CTI6 (Histone deacetylase complex subunit CTI6), Saccharomyces cerevisiae

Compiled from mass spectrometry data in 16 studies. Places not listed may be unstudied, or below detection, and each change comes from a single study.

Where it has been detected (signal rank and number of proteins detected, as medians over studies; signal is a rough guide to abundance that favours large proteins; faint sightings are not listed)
- cultured cells — rank 1900 of 3700 (12 studies, middle half 1700 to 2300)

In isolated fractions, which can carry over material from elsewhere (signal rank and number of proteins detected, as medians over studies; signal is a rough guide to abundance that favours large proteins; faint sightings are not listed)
- cultured cells, chromatin — rank 1100 of 4600 (1 study)

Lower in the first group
- Zeocin vs untreated, in wild-type cells [chromatin fraction of alpha-factor G1-arrested Saccharomyces cerevisiae cells]: 1.4× (n=3)
- Zeocin vs untreated, in arp8 deletion cells [whole-cell extract of alpha-factor G1-arrested Saccharomyces cerevisiae cells]: 1.4× (n=3)
- 2 h glycerol at 37°C vs glucose, wild type [Saccharomyces cerevisiae BY4741 cells]: 1.8× (n=4)

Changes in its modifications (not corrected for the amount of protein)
- S175 phosphorylation (Q08923): starvation vs exponential growth [Saccharomyces cerevisiae BY4741 cells]: 3.2× lower (n=2)
- S325 phosphorylation (Q08923): nitrogen starvation vs exponential growth, wild type [Saccharomyces cerevisiae wild-type cells grown in synthetic dextrose complete medium]: 2× higher (n=6)
- S406 phosphorylation (Q08923): 8 days of starvation vs exponential growth, both untreated [Saccharomyces cerevisiae cells grown in SD medium]: quantified only in day 8 untreated (n=3)
- T177 phosphorylation (Q08923): starvation vs exponential growth [Saccharomyces cerevisiae BY4741 cells]: 2.1× higher (n=2)
- T396 phosphorylation (Q08923): nitrogen starvation vs exponential growth, wild type [Saccharomyces cerevisiae wild-type cells grown in synthetic dextrose complete medium]: 3.5× lower (n=6)